# TK2 (Thymidine kinase 2, mitochondrial) in Homo sapiens

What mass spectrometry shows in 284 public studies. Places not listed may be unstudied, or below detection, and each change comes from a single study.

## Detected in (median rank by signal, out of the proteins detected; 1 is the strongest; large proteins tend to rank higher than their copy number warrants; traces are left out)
• carotid atherosclerotic plaque  #370 of 4400 (1 study)
• pancreatic stroma  #340 of 2000 (1 study)
• meninges  #430 of 3100 (1 study)
• thoracic aorta  #750 of 6800 (1 study)
• myocardium  #700 of 2800 (1 study)
• femoral artery  #800 of 3600 (1 study)
• cerebrospinal fluid  #460 of 1200 (3 studies, 190 to 720)
• liver metastasis  #1500 of 7000 (1 study)
• endothelial colony forming cells  #1700 of 8300 (1 study)
• pancreatic islets  #1500 of 6900 (1 study)
• NCI-H2030 cells  #1500 of 6200 (1 study)
• temporal cortex  #1400 of 4800 (2 studies, 1200 to 1600)
• skin tumor  #1700 of 6500 (1 study)
• adrenal gland  #1700 of 6300 (3 studies, 1100 to 2200)
• bronchoalveolar lavage fluid  #1500 of 4600 (1 study)
• brain  #1500 of 4300 (4 studies, 980 to 2100)
• substantia nigra  #1600 of 5000 (2 studies, 1000 to 2200)
• skull  #1500 of 4200 (2 studies, 840 to 2100)
• glioblastoma  #2100 of 8300 (2 studies, 1400 to 2900)
• sperm  #1900 of 6800 (2 studies, 1900 to 2000)
• breast  #2100 of 7300 (1 study)
• valve interstitial cells  #2200 of 7600 (1 study)
• kidney tubules  #1800 of 5000 (1 study)
• frontal cortex  #1600 of 4100 (3 studies, 1500 to 1700)
• visceral adipose tissue  #1200 of 2300 (1 study)
• entorhinal cortex  #1800 of 4800 (1 study)
• intestine  #1400 of 2600 (1 study)
• iPSC-derived microglia  #2100 of 6500 (3 studies, 2000 to 4300)
• subcutaneous adipose tissue  #1700 of 3900 (3 studies, 1600 to 1900)
• primary hepatocytes  #2000 of 5400 (2 studies, 2000 to 2100)
• sensorimotor cortex  #1600 of 3200 (1 study)
• anterior lens capsule  #2100 of 5500 (1 study)
• interventricular septum  #2100 of 5400 (1 study)
• cervical squamous cell carcinoma cells  #2300 of 6300 (1 study)
• thyroid gland  #1900 of 4100 (2 studies, 1700 to 2000)
• middle temporal gyrus  #1700 of 3200 (1 study)
• dentate gyrus  #2000 of 4900 (1 study)
• glioblastoma primary cells  #1700 of 3200 (1 study)
• kidney  #1900 of 3900 (5 studies, 1200 to 2700)
• iPSC-derived astrocytes  #2300 of 6000 (2 studies, 1600 to 3100)
• ovary  #1800 of 3600 (2 studies, 1400 to 2300)
• BT-20 cells  #2800 of 8100 (1 study)
• hepatocytes  #2000 of 4300 (6 studies, 1800 to 2600)
• monocyte-derived macrophages  #2400 of 5700 (7 studies, 1300 to 3900)
• rectal cancer  #2000 of 4000 (1 study)
• prostate cancer organoids  #2700 of 7100 (1 study)
• articular chondrocytes  #2700 of 7200 (1 study)
• bone marrow mesenchymal stromal cells  #2200 of 4800 (2 studies, 1300 to 3200)
• bone marrow mesenchymal stem cells  #2000 of 4000 (1 study)
• exocrine pancreas  #2500 of 5800 (2 studies, 1800 to 3200)
• liver  #2300 of 4900 (13 studies, middle half 2100 to 2500)
• liver spheroids  #2500 of 5900 (1 study)
• gingival fibroblasts (Homo sapiens with Human alphaherpesvirus 1)  #2400 of 5200 (1 study)
• temporal artery  #2200 of 4200 (1 study)
• iPSC-derived macrophages  #2400 of 5300 (3 studies, 1800 to 2500)
• kidney tubulointerstitium  #2800 of 6800 (1 study)
• head and neck squamous cell carcinoma tumor  #3200 of 9200 (1 study)
• cultured adipocytes  #2600 of 6000 (1 study)
• white matter  #2400 of 5200 (2 studies, 2300 to 2600)
• left ventricle  #2800 of 6700 (2 studies, 2600 to 3000)
• HepaRG cells  #1700 of 2400 (1 study)
• proximal tubular epithelial cells  #2700 of 6400 (1 study)
• AML cells  #2800 of 6300 (2 studies, 2700 to 2800)
• hepatocyte spheroids  #2100 of 3700 (1 study)
• pelvis  #2600 of 5400 (1 study)
• Capan-2 cells  #2500 of 4900 (1 study)
• skeletal muscle fibers  #2000 of 3200 (1 study)
• brown adipocytes  #2000 of 3100 (1 study)
• U-87 MG cells  #3100 of 7400 (3 studies, 740 to 3800)
• cerebellum  #2300 of 3800 (2 studies, 2200 to 2500)
• vertebra  #2800 of 5700 (1 study)
• coronary artery endothelial cells  #2600 of 4800 (1 study)
• pancreas  #3000 of 6200 (3 studies, 2300 to 3200)
• LGG275 astrocytoma cells  #2800 of 5300 (1 study)
• skull bone marrow  #2500 of 4300 (1 study)
• heart  #2500 of 4300 (2 studies, 2300 to 2800)
• cerebral cortex  #2900 of 5600 (3 studies, 2000 to 3700)
• brainstem  #2500 of 4000 (1 study)
• metastatic pancreatic ductal adenocarcinoma tumor  #3200 of 7000 (1 study)
• pancreatic cancer cells  #3000 of 5900 (2 studies, 2300 to 3800)
• olfactory bulb  #2300 of 3300 (1 study)
• EA.hy926 cells  #3500 of 7900 (2 studies, 2700 to 4300)
• HSMM-C3 cells  #2600 of 4100 (1 study)
• THP-1 macrophages  #2600 of 4300 (2 studies, 2000 to 3300)
• MV4-11 cells  #3400 of 7400 (3 studies, 2000 to 3700)
• synovial fibroblasts  #3100 of 6000 (1 study)
• microglia  #3500 of 7200 (1 study)
• liver endothelial cells  #3800 of 8400 (1 study)
• right atrial appendage  #2600 of 3900 (1 study)
• MIA PaCa-2 cells  #3300 of 6400 (6 studies, 2700 to 4800)
• LNCaP cells  #3300 of 6400 (4 studies, 2800 to 3500)
• cardiac endothelial cells  #3800 of 8400 (1 study)
• cerebral organoids  #3300 of 6100 (1 study)
• hippocampus  #2700 of 4100 (1 study)
• placenta barrier model  #3500 of 7000 (1 study)
• NCI-H660 cells  #4200 of 9500 (1 study)
• HUVEC  #4000 of 8900 (2 studies, 4000 to 4100)
• iPSC-derived dopaminergic neurons  #4000 of 8800 (1 study)
• MDA-MB-231 cells  #3600 of 7000 (5 studies, 1200 to 5300)
• kidney cortex  #3400 of 6200 (1 study)
• aortic endothelial cells  #3400 of 6100 (2 studies, 2600 to 4300)
• colorectal adenoma  #3500 of 6300 (2 studies, 3100 to 3800)
• hepatic stellate cells  #3500 of 6400 (1 study)
• patient-derived tumoroids  #3600 of 6600 (1 study)
• blood outgrowth endothelial cells  #4000 of 8300 (1 study)
• occipital artery  #2900 of 4200 (1 study)
• HFFF-TERT fibroblasts (Homo sapiens with human cytomegalovirus)  #3400 of 5800 (1 study)
• granulosa cells  #3400 of 5700 (1 study)
• LS180 cells  #4700 of 11000 (1 study)
• craniopharyngioma  #3300 of 5300 (1 study)
• lung endothelial cells  #4200 of 8500 (1 study)
• kidney endothelial cells  #4300 of 8500 (1 study)
• Calu-3 cells  #4000 of 7400 (2 studies, 3800 to 4200)
• PC-3 cells  #4200 of 7900 (2 studies, 4100 to 4200)
• 22Rv1 cells  #3700 of 6300 (2 studies, 3700 to 3800)
• A549 cells (Homo sapiens with Influenza A virus)  #4400 of 8800 (2 studies, 4400 to 4500)
• BT-549 cells  #3900 of 7000 (1 study)
• left atrium  #3400 of 5300 (1 study)
• H441 cells  #4100 of 7600 (1 study)
• DU145 cells  #3700 of 6000 (1 study)
• vertebra bone marrow  #3500 of 5400 (1 study)
• IMR-90 cells  #4100 of 7500 (1 study)
• SW620 cells  #4100 of 7300 (2 studies, 3100 to 5100)
• kidney tubular epithelial cells  #4600 of 9200 (1 study)
• lung  #4100 of 7300 (4 studies, 1700 to 5600)
• skin organoid epidermis  #4100 of 7100 (1 study)
• pancreatic tumor  #4400 of 8200 (2 studies, 3600 to 5200)
• choroid plexus organoids  #3800 of 6300 (1 study)
• mesenchymal stem cells  #3900 of 6300 (1 study)
• pelvis bone marrow  #3600 of 5500 (1 study)
• KM12SM cells  #4000 of 6700 (1 study)
• Calu-3 cells (Homo sapiens with Severe acute respiratory syndrome coronavirus 2)  #4300 of 7500 (2 studies, 3900 to 4600)
• BT-474 cells  #4400 of 8000 (2 studies, 3800 to 5000)
• right atrium  #3600 of 5300 (1 study)
• dermal fibroblasts  #3900 of 6100 (4 studies, 3100 to 4500)
• PSN1 cells  #4700 of 8900 (1 study)
• leukemic stem/progenitor cells  #4400 of 7800 (1 study)
• 1321N1 cells  #5100 of 11000 (1 study)
• prefrontal cortex  #4600 of 8500 (1 study)
• brain endothelial cells  #4600 of 8500 (1 study)
• ovarian tumor  #4400 of 7700 (2 studies, 4200 to 4600)
• medulloblastoma  #4600 of 8200 (1 study)
• glioma stem cells  #4300 of 7000 (1 study)
• HT-29 cells  #4700 of 8600 (2 studies, 3200 to 6200)
• HepG2 cells  #4600 of 8200 (6 studies, 2500 to 6500)
• medulloblastoma tumor  #4700 of 8300 (1 study)
• A549 cells  #4700 of 8100 (5 studies, 4000 to 5600)
• T47D cells  #4300 of 6900 (1 study)
• MCF10A cells  #4500 of 7200 (3 studies, 2500 to 5000)
• organotypic epidermis  #4300 of 6700 (1 study)
• melanoma  #4600 of 7300 (3 studies, 2900 to 4700)
• cancer-associated fibroblasts  #4400 of 6700 (2 studies, 4000 to 4800)
• fibroblasts  #4700 of 7600 (1 study)
• iPSC-derived retinal pigment epithelium  #4700 of 7600 (1 study)
• BLM cells  #4800 of 7700 (1 study)
• Huh7 cells  #5400 of 9800 (3 studies, 4400 to 7200)
• NCI-H1975 cells  #4800 of 7900 (1 study)
• mobilized peripheral blood CD34+ cells  #5000 of 8300 (1 study)
• LPS141 cells  #4400 of 6600 (1 study)
• SUM159PT cells  #4400 of 6400 (1 study)
• SK-MEL-28 cells  #5800 of 11000 (1 study)
• colorectal tumor  #5600 of 10000 (1 study)
• KM12C cells  #4600 of 6800 (1 study)
• MM.1S cells  #4900 of 7600 (2 studies, 4200 to 5600)
• OECM-1 cells  #4600 of 6700 (1 study)
• peripheral blood mononuclear cells  #4600 of 6600 (1 study)
• U2OS cells  #5400 of 8700 (3 studies, 5100 to 5500)
• HEK293 cells  #5400 of 8700 (1 study)
• hippocampal graft (Homo sapiens with Mus musculus)  #5200 of 7600 (1 study)
• SK-MEL-2 cells  #5400 of 8000 (1 study)
• ARPE-19 cells  #5500 of 8300 (1 study)
• HCT116 cells  #6400 of 11000 (1 study)
• prostate cancer cells  #6100 of 9600 (1 study)
• OVCAR-3 cells  #5800 of 8700 (2 studies, 4900 to 6800)
• HT-1080 cells  #6000 of 8900 (1 study)
• MDA-MB-468 cells  #7100 of 11000 (1 study)
• Merkel cell carcinoma xenograft tumor (Homo sapiens with Mus musculus)  #7300 of 11000 (1 study)

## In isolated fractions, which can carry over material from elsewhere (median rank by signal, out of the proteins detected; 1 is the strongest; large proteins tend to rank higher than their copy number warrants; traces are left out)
• blood plasma, depleted of abundant proteins  #210 of 2200 (3 studies, 160 to 450)
• engineered vascular tissue, ECM-enriched extract (guanidine)  #2100 of 7800 (1 study)

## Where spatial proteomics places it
• mitochondrion  NCI-H2009 cells, MRC-5 cells, fibroblasts, U2OS cells, liver, SGBS adipocytes, THP-1 cells, A549 cells

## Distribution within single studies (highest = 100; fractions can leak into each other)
• thyroid cancer cells 100, pleura cancer cell lines 99, biliary tract cancer cell lines 74, pancreas cancer cell lines 72, down to haematopoietic and lymphoid cancer cell lines 21
• HCC1937 cells 100, HCC70 cells 82, HCC1954 cells 82, BT-549 cells 79, down to LCC2 cells 33
• SUM149PT cells 100, BT-20 cells 89, T47D cells 71, HCC1419 cells 71, down to CAL-51 cells 46
• HCC1937 cells 100, MDA-MB-231 cells 95, HCC2157 cells 90, MDA-MB-453 cells 71, down to MDA-MB-468 cells 51
• hepatocytes 100, Kupffer cells 70, hepatic stellate cells 32, liver sinusoidal endothelial cells 10
• RPMI-7951 cells 100, SK-MEL-3 cells 60, SK-MEL-1 cells 53, A375 cells 48, down to G-361 cells 23
• COG-LL-394h cells 100, COG-LL-355h cells 65, Kasumi-10 cells 56, TALL-104 cells 49, down to MHH-CALL-3 cells 9
• NCI-H2030 cells 100, NCI-H1975 cells 32, BLM cells 31, LPS141 cells 27, down to K562 cells 8
• fractions of MDA-MB-231 cells: motile vesicles 100, blebbisomes 45, large extracellular vesicles 35, small extracellular vesicles 9

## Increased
• 6 Gy irradiation (48 h) vs untreated, in PBRM1 knockout cells, in human 1BR3-hTERT immortalized fibroblasts: 1.8-fold (n=2)
• 22Rv1 prostate cancer cells vs benign RWPE-1 cells, both in MEM, in human 22Rv1 prostate cancer cells vs human RWPE-1 benign prostate epithelial cells: 2.7-fold (n=3)
• osteogenic induction for 14 days vs growth medium (day 0), mock control cells, in human ASC/TERT1 adipose-derived mesenchymal stem cells carrying an empty vector: 1.8-fold (n=3)
• osteogenic induction for 14 days vs growth medium (day 0), control shRNA cells, in human ASC/TERT1 adipose-derived mesenchymal stem cells carrying a control shRNA vector: 1.9-fold (n=3)
• adipogenic differentiation (14 days) vs undifferentiated, in human bone marrow-derived mesenchymal stromal cells expanded in culture: 1.8-fold (n=5)
• 1% O2 vs 20% O2 for 7 days, in primary human coronary artery endothelial cells cultured for 7 days: 1.7-fold (n=5)
• cortical organoids (IDMA medium) vs undifferentiated iPSCs, in 10-week cortical organoids differentiated from human induced pluripotent stem cells vs human induced pluripotent stem cells (UCLiOO017-A-1 line): quantified only in IDMA organoid (n=3)
• cortical organoids (BrainPhys medium) vs undifferentiated iPSCs, in 10-week cortical organoids differentiated from human induced pluripotent stem cells vs human induced pluripotent stem cells (UCLiOO017-A-1 line): quantified only in BrainPhys organoid (n=3)
• STM METTL3 inhibitor vs DMSO, in cultured human cells: 1.4-fold (n=4)
• conversion into adipocyte-like cells vs non-converted fibroblasts, in normal human dermal fibroblasts cultured in vitro: 6.2-fold (n=6)
• 120 days of differentiation vs undifferentiated stem cells, in human neocortex-derived neuroepithelial stem cell cultures: 9.8-fold (n=2)
• rosiglitazone vs solvent control, in adipocytes differentiated in culture from stromal vascular fraction cells of human subcutaneous adipose tissue: 2.2-fold (n=7)
• YRDC knockdown vs control knockdown, both in high threonine medium, in human GSC456 glioblastoma stem cells: 1.4-fold (n=4)
• gefitinib-resistant HCC827/GR vs parental HCC827, in human HCC827 lung adenocarcinoma cells: 2.8-fold (n=3)
• elesclomol with CuCl2 vs vehicle (DMSO), in human HT-1080 fibrosarcoma cells: 1.5-fold (n=3)
• PHD2 and GSTP1 double knockout vs control, in human HT29 colorectal cancer cells: 2.2-fold (n=3)
• replicative senescent vs proliferative, in NP-40-insoluble fraction of human IMR90 lung fibroblasts: 1.6-fold (n=4)
• replicative senescent vs proliferative, both ATP-supplemented, in NP-40-insoluble fraction of human IMR90 lung fibroblasts: 1.7-fold (n=4)
• serum starvation (0.01% FBS, 1 day) vs complete medium, in proliferative early-passage human IMR90 lung fibroblasts: 1.8-fold (n=3)
• induced hepatocytes vs iPSCs, both control, in induced hepatocytes differentiated from human iPSCs in culture vs human induced pluripotent stem cells: quantified only in iHep control (n=5)
• day 7 of neuronal induction vs undifferentiated iPSCs, in human iPSC-derived cells carrying doxycycline-inducible NGN2, cultured feeder-free: quantified only in Day 7 neurons (n=3)
• day 17 of differentiation vs day 0, in human induced pluripotent stem cells differentiated into keratinocytes in culture: quantified only in Day 17 (n=5)
• LNCaP prostate cancer cells vs benign RWPE-1 cells, both in MEM, in human LNCaP prostate cancer cells vs human RWPE-1 benign prostate epithelial cells: 4.7-fold (n=3)
• compound T (48 h) vs DMSO, in human LNCaP cells: 1.6-fold (n=3)
• palbociclib (7 days) vs DMSO, in serum-containing medium, in human MDA-MB-231 breast cancer cells: 1.9-fold (n=2)
• palbociclib (7 days) vs DMSO, serum-free medium for the last 24 h, in human MDA-MB-231 breast cancer cells: 1.7-fold (n=3)
• radioresistant vs parental (radiosensitive), in human MDA-MB-231 triple-negative breast cancer cells: quantified only in radioresistant (n=3)
• E14 (1 µM, 18 h) vs DMSO, in human MM.1S multiple myeloma cells: 1.8-fold (n=4)
• 100 nM crenolanib vs DMSO control, in human MOLM-14 acute myeloid leukemia cells: 1.7-fold (n=3)
• crenolanib plus HPI-1 combination vs DMSO control, in human MOLM-14 acute myeloid leukemia cells: 1.5-fold (n=3)
• IGF1 supplementation vs none, day 8 of differentiation, in primary human myotubes differentiated in culture from skeletal muscle myoblasts in serum-free medium: 3.3-fold (n=4)
• RMC-7977 (168 h) vs DMSO, in human PANC-1 pancreatic cancer cells: 1.6-fold (n=3)
• pancreatic ductal adenocarcinoma vs normal, in formalin-fixed paraffin-embedded pancreas tissue from people: 1.8-fold (n=9)
• 500 nM brequinar (7 days) vs DMSO, in human PaTu-8902 pancreatic cancer cells: 1.6-fold (n=3)
• 5 uM brequinar (7 days) vs DMSO, in human PaTu-8902 pancreatic cancer cells: 1.7-fold (n=3)
• PC3 prostate cancer cells vs benign RWPE-1 cells, both in MEM, in human PC3 prostate cancer cells vs human RWPE-1 benign prostate epithelial cells: 2.5-fold (n=3)
• day 8 vs day 0 of neuronal induction, 2D culture, in human ReNcell neural stem cells differentiated into neurons: 1.7-fold (n=2)
• day 18 vs day 0 of neuronal induction, 2D culture, in human ReNcell neural stem cells differentiated into neurons: 2.5-fold (n=2)
• day 3 vs day 0 of neuronal induction, 3D culture, in human ReNcell neural stem cells differentiated into neurons: 2.7-fold (n=2)
• day 8 vs day 0 of neuronal induction, 3D culture, in human ReNcell neural stem cells differentiated into neurons: 2.9-fold (n=2)
• day 18 vs day 0 of neuronal induction, 3D culture, in human ReNcell neural stem cells differentiated into neurons: 2.6-fold (n=2)
• differentiation for 10 days vs undifferentiated, wild type, in human SH-SY5Y neuroblastoma cells: 1.7-fold (n=3)
• DOT1L inhibitor vs DMSO, in human SU-DHL-6 diffuse large B cell lymphoma cells: 1.7-fold (n=4)
• DOT1L inhibitor plus EZH2 inhibitor vs DMSO, in human SU-DHL-6 diffuse large B cell lymphoma cells: 1.8-fold (n=4)
• SW620 vs SW480 cells, in human SW620 colorectal adenocarcinoma cells vs human SW480 colorectal adenocarcinoma cells: 2-fold (n=3)
• PMA-differentiated M0 macrophages vs undifferentiated THP-1 monocytes, in PMA-differentiated human THP-1 macrophages vs human THP-1 cells: 3.4-fold (n=3)
• TBXT-inhibiting DARPin D4 vs control DARPin E3_5, both with non-targeting sgRNA, in human UM-Chor1 chordoma cells expressing Cas9: 1.5-fold (n=3)
• recipients 4 weeks after transplantation vs donors before transplantation, in urine of people in living kidney transplantation: 2-fold (n=23)
• recipients 1 year after transplantation vs donors before transplantation, in urine of people in living kidney transplantation: 2.7-fold (n=4)

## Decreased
• SARS-CoV-2 infection vs mock, in primary human brain astrocytes cultured from healthy cortical tissue: 1.7-fold (n=3)
• CHIR99021 vs untreated, in concentrated conditioned medium of human bone marrow-derived multipotent stromal cells cultured in serum-free medium: 1.5-fold (n=4)
• CHIR99021 plus IFN-gamma vs untreated, in concentrated conditioned medium of human bone marrow-derived multipotent stromal cells cultured in serum-free medium: 1.5-fold (n=4)
• triple-negative breast tumor vs matched adjacent non-tumor tissue, in surgically resected breast tissue from patients with triple-negative breast cancer: 1.7-fold (n=9)
• invasive carcinoma vs FOXJ1-negative epithelium, in laser-microdissected epithelial cells from human fallopian tube lesions and high-grade serous carcinoma: 1.8-fold (n=6)
• iPSC 201B7 vs parental dermal fibroblasts, in human induced pluripotent stem cells 201B7 vs human dermal fibroblasts HDF1388 in culture: quantified only in Fibroblasts (n=3)
• hepatocellular carcinoma tumor vs adjacent non-tumor tissue, in liver tissue from patients with hepatocellular carcinoma: 1.8-fold (n=124)
• lung tumor vs normal tumor-adjacent tissue, in lung tissue of non-small cell lung cancer patients: 1.6-fold (n=25)
• large cell neuroendocrine carcinoma vs adenocarcinoma, in early-stage non-small cell lung cancer tumours: 1.3-fold (n=10)
• TR-57 (150 nM, 48 h) vs DMSO vehicle, in human MDA-MB-231 triple-negative breast cancer cells: 2.9-fold (n=11)
• IGF1 supplementation vs none, day 3 of differentiation, in primary human myotubes differentiated in culture from skeletal muscle myoblasts in serum-free medium: 1.7-fold (n=4)
• IGF1 supplementation vs none, day 5 of differentiation, in primary human myotubes differentiated in culture from skeletal muscle myoblasts in serum-free medium: 2-fold (n=4)
• day 10 vs day 1 of differentiation, without IGF1, in primary human myotubes differentiated in culture from skeletal muscle myoblasts in serum-free medium: 5.6-fold (n=4)
• day 10 vs day 1 of differentiation, with IGF1, in primary human myotubes differentiated in culture from skeletal muscle myoblasts in serum-free medium: 2.4-fold (n=4)
• sotorasib plus JWJ-01-306 vs sotorasib alone (3 days), in human pancreatic ductal adenocarcinoma cells: 1.5-fold (n=3)
• JWJ-01-306 (5 days) vs DMSO, in human pancreatic ductal adenocarcinoma cells: 2.2-fold (n=3)
• sotorasib plus JWJ-01-306 vs sotorasib alone (5 days), in human pancreatic ductal adenocarcinoma cells: 2-fold (n=3)
• enlarged cells vs contact-inhibited cells, both in palbociclib for 6 days, in human RPE1 cells arrested in G1 with palbociclib: 1.6-fold (n=3)
• temozolomide for 21 days vs untreated, in human U251 glioblastoma cells under continuous temozolomide treatment: 2.6-fold (n=5)

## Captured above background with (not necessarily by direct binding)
• ppsHA pull-down vs biotin alone, in pull-downs with NeutrAvidin beads from lysates of human bone marrow stromal cells: quantified only in ppsHA (n=5)
• probe XO44 (2 µM, 1 h) vs DMSO, in probe-labelled proteins enriched by NeutrAvidin pull-down from human Jurkat cells: 18-fold (n=3)
• probe 5b (2 µM, 1 h) vs DMSO, in probe-labelled proteins enriched by NeutrAvidin pull-down from human Jurkat cells: 18-fold (n=3)
• probe 5d (2 µM, 1 h) vs DMSO, in probe-labelled proteins enriched by NeutrAvidin pull-down from human Jurkat cells: 20-fold (n=3)

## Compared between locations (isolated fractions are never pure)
• primary adipocytes vs stromal vascular fraction, in Homo sapiens: 1.7-fold higher (n=7)
• density fraction 7 (mitochondria-enriched EVs) vs fraction 4 (endo-lysosomal-enriched EVs), in extracellular vesicles isolated by density gradient from postmortem brain tissue of individuals with Alzheimer's disease: 3.2-fold higher (n=8)
• density fraction 8 vs fraction 1, in extracellular vesicles isolated by density gradient from postmortem brain tissue of individuals with Alzheimer's disease: 5.8-fold higher (n=5)
• membrane/organelle fraction vs cytosol, resting cells, in Homo sapiens CD4+ T cells: 3.7-fold higher (n=3)
• isolated cerebral vessels vs bulk cortical tissue, in cortical brain tissue of healthy adult humans: 2-fold higher (n=4)
• HepG2 cells vs PH5CH hepatocytes, in Homo sapiens: 3.6-fold higher (n=3)
• liver sinusoidal endothelial cells vs hepatocytes, in Homo sapiens: 9.7-fold lower (n=3)
• MoVes vs small EVs, in extracellular vesicles from human MDA-MB-231 breast cancer cells: 12-fold higher (n=3)